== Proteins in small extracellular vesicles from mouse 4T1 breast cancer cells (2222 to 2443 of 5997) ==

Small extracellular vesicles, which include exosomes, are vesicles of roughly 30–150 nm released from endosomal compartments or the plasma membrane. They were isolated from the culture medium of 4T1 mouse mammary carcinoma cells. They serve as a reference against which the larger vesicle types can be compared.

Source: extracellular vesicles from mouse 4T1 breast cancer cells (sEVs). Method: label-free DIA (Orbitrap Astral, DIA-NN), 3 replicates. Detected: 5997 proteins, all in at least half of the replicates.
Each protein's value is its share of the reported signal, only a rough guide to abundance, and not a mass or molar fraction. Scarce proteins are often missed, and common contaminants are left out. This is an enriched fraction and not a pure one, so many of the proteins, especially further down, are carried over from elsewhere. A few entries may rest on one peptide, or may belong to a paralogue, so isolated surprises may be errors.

Wdr12: 34 ppm, annotated in: nucleus and nucleolus; Cdc123: 34 ppm, annotated in: cytoplasm; Cdc5l: 34 ppm, annotated in: nucleus and cytoplasm; Senp3: 34 ppm, annotated in: nucleus and nucleolus; Slc4a4: 34 ppm, annotated in: basolateral cell membrane and cell membrane; Tmem104: 34 ppm, annotated in: membrane; Selenoi: 34 ppm, annotated in: endoplasmic reticulum; Fxr1: 34 ppm, annotated in: cytoplasm and cytoplasmic ribonucleoprotein granule; Necap2: 34 ppm, annotated in: cytoplasmic vesicle and clathrin-coated vesicle membrane; Eif4g2: 34 ppm; Neo1: 34 ppm, annotated in: cell membrane; Trip13: 34 ppm; Slc35f6: 34 ppm, annotated in: mitochondrion and lysosome; Adcy6: 34 ppm, annotated in: cell membrane and cell projection; Ndrg3: 34 ppm; Wdr82: 34 ppm, annotated in: nucleus and chromosome; Apmap: 34 ppm, annotated in: membrane; Pacs1: 34 ppm, annotated in: Golgi; Il6st: 34 ppm, annotated in: cell membrane; Fam53c: 34 ppm; Ubqln1: 34 ppm, annotated in: nucleus and cytoplasm; Rfc2: 34 ppm, annotated in: nucleus; Naa25: 34 ppm, annotated in: cytoplasm; Hm13: 34 ppm, annotated in: endoplasmic reticulum and membrane; Ctnnbl1: 34 ppm, annotated in: nucleus; Ints1: 33 ppm, annotated in: nucleus; Arl8a: 33 ppm, annotated in: late endosome membrane and lysosome.
Bace1: 33 ppm, annotated in: cell membrane and Golgi; Syne2: 33 ppm, annotated in: nucleus and sarcoplasmic reticulum membrane; Txndc17: 33 ppm, annotated in: cytoplasm; Kctd10: 33 ppm, annotated in: nucleus; Cope: 33 ppm, annotated in: cytoplasm and Golgi; Rab4b: 33 ppm, annotated in: cell membrane and early endosome membrane; Ipo9: 33 ppm, annotated in: cytoplasm and nucleus; Rab3d: 33 ppm, annotated in: cell membrane; Fkbp5: 33 ppm, annotated in: cytoplasm and nucleus; Xdh: 33 ppm, annotated in: cytoplasm and peroxisome; Pold1: 33 ppm, annotated in: nucleus; Nfkb1: 33 ppm, annotated in: cytoplasm and nucleus; Myh11: 33 ppm, seen in 2 of 3, annotated in: melanosome and cytoplasm; Cul1: 33 ppm; Dsp: 33 ppm, annotated in: cell junction and desmosome; Slc38a7: 33 ppm, annotated in: lysosome and cell projection; Osbpl9: 33 ppm, annotated in: late endosome membrane and Golgi; Mre11: 33 ppm, annotated in: nucleus and chromosome; Cdk6: 33 ppm, annotated in: cytoplasm and nucleus; Rab33b: 33 ppm, annotated in: Golgi and preautophagosomal structure membrane; Rdh11: 33 ppm, annotated in: endoplasmic reticulum; Rbm47: 33 ppm, annotated in: nucleus and cytoplasm; Ubtd2: 33 ppm, annotated in: cytoplasm; Dmd: 33 ppm, annotated in: cell membrane and sarcolemma; Maged1: 33 ppm, annotated in: nucleus and cytoplasm; G3bp1: 33 ppm, annotated in: cytoplasm and cytosol; Pmm2: 33 ppm, annotated in: cytoplasm.
Ankrd46: 33 ppm, annotated in: membrane; Arih1: 33 ppm, annotated in: cytoplasm and nucleus; Lsg1: 33 ppm, annotated in: cytoplasm and endoplasmic reticulum; Wfikkn2: 33 ppm, annotated in: secreted; Lrch1: 33 ppm, annotated in: cytoplasm; Larp1: 33 ppm, annotated in: cytoplasm and cytoplasmic granule; Dll4: 33 ppm, annotated in: cell membrane; Dus2: 33 ppm, annotated in: cytoplasm and endoplasmic reticulum; Igsf9: 33 ppm, annotated in: cell membrane and synapse; Btf3: 32 ppm, annotated in: cytoplasm and nucleus; Shcbp1: 32 ppm, annotated in: midbody and cytoplasm; Wdr20: 32 ppm, annotated in: cytoplasm and nucleus; Anapc7: 32 ppm, annotated in: cytoplasm and cytoskeleton; Supt6h: 32 ppm, annotated in: nucleus; Tmem248: 32 ppm, annotated in: membrane; Wnt7b: 32 ppm, annotated in: secreted and extracellular space; Uncharacterized protein C1orf21 homolog (Q8K207): 32 ppm; Cnot10: 32 ppm, annotated in: cytoplasm and nucleus; Tanc1: 32 ppm, annotated in: postsynaptic density; Ctsa: 32 ppm, annotated in: lysosome; Hdac2: 32 ppm, annotated in: nucleus and cytoplasm; Hycc1: 32 ppm, annotated in: cytoplasm and cytosol; Arhgap5: 32 ppm, annotated in: cytoplasm and cell membrane; Pml: 32 ppm, annotated in: nucleus and nucleoplasm; Matr3: 32 ppm, annotated in: nucleus; Atr: 32 ppm, annotated in: nucleus and chromosome; Abcd4: 32 ppm, annotated in: endoplasmic reticulum and lysosome.
Xpo5: 32 ppm, annotated in: nucleus and cytoplasm; Sbf1: 32 ppm, annotated in: cytoplasm and perinuclear region; Uggt1: 32 ppm, annotated in: endoplasmic reticulum; Ccn2: 32 ppm, annotated in: secreted and extracellular space; Aimp2: 32 ppm, annotated in: cytoplasm and cytosol; Sec24a: 32 ppm, annotated in: cytoplasmic vesicle and copii-coated vesicle membrane; Dctn2: 32 ppm, annotated in: cytoplasm and cytoskeleton; Lrrc47: 32 ppm; Med23: 32 ppm, annotated in: nucleus; Clasp1: 32 ppm, annotated in: cytoplasm and cytoskeleton; Ifi35: 32 ppm, annotated in: cytoplasm and nucleus; Serpina6: 32 ppm, annotated in: secreted; Zc3h10: 32 ppm, annotated in: nucleus; Rap2a: 32 ppm, annotated in: midbody and cell projection; Sec14l1: 32 ppm, annotated in: cytoplasm and Golgi; Tm9sf1: 32 ppm, annotated in: lysosome and cytoplasmic vesicle; Atp2c2: 32 ppm, annotated in: Golgi and cell membrane; Cpsf1: 32 ppm, annotated in: nucleus and nucleoplasm; Exoc3: 32 ppm, annotated in: cytoplasm and perinuclear region; Arf2: 32 ppm, annotated in: Golgi; Gosr1: 32 ppm, annotated in: Golgi; Cog7: 32 ppm, annotated in: Golgi; Pcid2: 32 ppm, annotated in: cytoplasm and nucleus; Eml4: 32 ppm, annotated in: cytoplasm and cytoskeleton; Ccnyl1: 32 ppm, annotated in: cell membrane; Prps2: 32 ppm; Galk2: 32 ppm.
Gale: 32 ppm; Akr1e2: 32 ppm, annotated in: cytoplasm; Slc15a4: 31 ppm, annotated in: lysosome and endosome membrane; Luc7l: 31 ppm; Rab25: 31 ppm, annotated in: cell membrane and cell projection; Nhlrc2: 31 ppm, annotated in: cytoplasm and cytosol; Swap70: 31 ppm, annotated in: cytoplasm and cell membrane; Zyx: 31 ppm, annotated in: cytoplasm and cytoskeleton; Npr3: 31 ppm, annotated in: cell membrane; Crnkl1: 31 ppm, annotated in: nucleus; Kcnn4: 31 ppm, annotated in: cell membrane and cell projection; Sidt2: 31 ppm, annotated in: lysosome and cell membrane; Ccar2: 31 ppm, annotated in: nucleus and cytoplasm; Acyp1: 31 ppm; Pcyt2: 31 ppm; Tmem179b: 31 ppm, annotated in: membrane; Wdr3: 31 ppm, annotated in: nucleus and nucleolus; Chmp1b1: 31 ppm, annotated in: cytoplasm and cytosol; Phldb1: 31 ppm; Sh3pxd2b: 31 ppm, annotated in: cytoplasm and cell projection; Stat1: 31 ppm, annotated in: cytoplasm and nucleus; Tlr4: 31 ppm, annotated in: cell membrane and early endosome; Crk: 31 ppm, annotated in: cytoplasm and cell membrane; Snx33: 31 ppm, annotated in: cytoplasm and cytosol; Urod: 31 ppm, annotated in: cytoplasm and cytosol; Prpsap2: 31 ppm; Cpsf7: 31 ppm, annotated in: nucleus and cytoplasm.
Ero1a: 31 ppm, annotated in: endoplasmic reticulum and Golgi; Lcn2: 31 ppm, annotated in: secreted and cytoplasmic granule lumen; Pde12: 31 ppm, annotated in: mitochondrion; Fbxl20: 31 ppm, annotated in: cytoplasm; Metap1: 31 ppm, annotated in: cytoplasm; Bles03: 31 ppm; Ltbp4: 31 ppm, annotated in: secreted and extracellular space; Nedd1: 31 ppm, annotated in: cytoplasm and cytoskeleton; Arhgap17: 31 ppm, annotated in: membrane and cytoplasm; Stat6: 31 ppm, annotated in: cytoplasm and nucleus; Acp3: 31 ppm, annotated in: secreted and cell membrane; Cxcl16: 31 ppm, annotated in: membrane; Yipf5: 31 ppm, annotated in: Golgi and cytoplasmic vesicle; Rock2: 31 ppm, annotated in: cytoplasm and cell membrane; Pcdhb6: 31 ppm, annotated in: cell membrane; Cul2: 31 ppm, annotated in: nucleus; Ccdc50: 31 ppm, annotated in: cytoplasm; Hsd17b10: 31 ppm, annotated in: mitochondrion; Ints7: 31 ppm, annotated in: nucleus and chromosome; Rtf1: 31 ppm, annotated in: nucleus and nucleoplasm; Dnajc2: 31 ppm, annotated in: nucleus and cytoplasm; Nudcd2: 31 ppm, annotated in: chromosome and centromere; Ccdc22: 31 ppm, annotated in: endosome and cytoplasm; Nek9: 31 ppm, annotated in: cytoplasm and nucleus; Hat1: 31 ppm, annotated in: nucleus and mitochondrion; Tkfc: 31 ppm; Fkbp11: 30 ppm, annotated in: membrane.
Ehmt2: 30 ppm, annotated in: nucleus and chromosome; Ampd3: 30 ppm; Tsr1: 30 ppm, annotated in: nucleus and nucleolus; Ewsr1: 30 ppm, annotated in: nucleus and cytoplasm; Yrdc: 30 ppm, annotated in: cytoplasm and mitochondrion; Fmod: 30 ppm, annotated in: secreted and extracellular space; Papola: 30 ppm, annotated in: nucleus; Cept1: 30 ppm, annotated in: endoplasmic reticulum and nucleus; Exosc5: 30 ppm, annotated in: nucleus and nucleolus; Sugt1: 30 ppm, annotated in: cytoplasm and nucleus; Ivns1abp: 30 ppm, annotated in: cytoplasm and cytoskeleton; Lrp5: 30 ppm, annotated in: membrane and endoplasmic reticulum; Pdxdc1: 30 ppm; Mtss1: 30 ppm, annotated in: cytoplasm and cytoskeleton; Mlec: 30 ppm, annotated in: endoplasmic reticulum; Tmem33: 30 ppm, annotated in: endoplasmic reticulum and melanosome; Pgrmc1: 30 ppm, annotated in: microsome membrane and endoplasmic reticulum; Ercc6l: 30 ppm, annotated in: chromosome and centromere; Ergic3: 30 ppm, annotated in: endoplasmic reticulum and Golgi; Gsk3a: 30 ppm; Vasn: 30 ppm, annotated in: membrane; Ptpn12: 30 ppm, annotated in: cytoplasm and cell junction; Baz1b: 30 ppm, annotated in: nucleus; Lta4h: 30 ppm, annotated in: cytoplasm; Rabif: 30 ppm; St3gal2: 30 ppm, annotated in: Golgi and secreted; Pxn: 30 ppm, annotated in: cytoplasm and cytoskeleton.
Snap29: 30 ppm, annotated in: cytoplasm and Golgi; Klc1: 30 ppm, annotated in: cell projection and growth cone; Gdi1: 30 ppm, annotated in: cytoplasm and Golgi; Sephs1: 30 ppm, annotated in: cell membrane and nucleus; Pbk: 29 ppm; Gnao1: 29 ppm, annotated in: cell membrane and membrane; Ubxn1: 29 ppm, annotated in: cytoplasm; Arl5a: 29 ppm; Prkar1a: 29 ppm, annotated in: cell membrane; Arl15: 29 ppm; Wnk1: 29 ppm, annotated in: cytoplasm and nucleus; Elmo3: 29 ppm, annotated in: cytoplasm; Fau: 29 ppm, annotated in: nucleus and cytoplasm; Col1a1: 29 ppm, annotated in: secreted and extracellular space; B3GNT2: 29 ppm, annotated in: Golgi; Glrx: 29 ppm, annotated in: cytoplasm; Fam168a: 29 ppm; Nbea: 29 ppm, annotated in: membrane and endomembrane system; Zw10: 29 ppm, annotated in: cytoplasm and endoplasmic reticulum; Hmox1: 29 ppm, annotated in: endoplasmic reticulum; Adcy3: 29 ppm, annotated in: cell membrane and cell projection; Dcaf8: 29 ppm, annotated in: nucleus and cytoplasm; Ttc1: 29 ppm; Pld1: 29 ppm, annotated in: cytoplasm and perinuclear region; Nat2: 29 ppm, annotated in: cytoplasm; Pola1: 29 ppm, annotated in: nucleus and cytoplasm; Stk16: 29 ppm, annotated in: cytoplasm and perinuclear region.
Numa1: 29 ppm, annotated in: nucleus and nucleoplasm; Man2b1: 29 ppm, annotated in: lysosome; Parvb: 29 ppm, annotated in: cell junction and focal adhesion; Tnpo2: 29 ppm, annotated in: cytoplasm and nucleus; Gla: 29 ppm, annotated in: lysosome; Tmbim1: 29 ppm, annotated in: membrane and lysosome.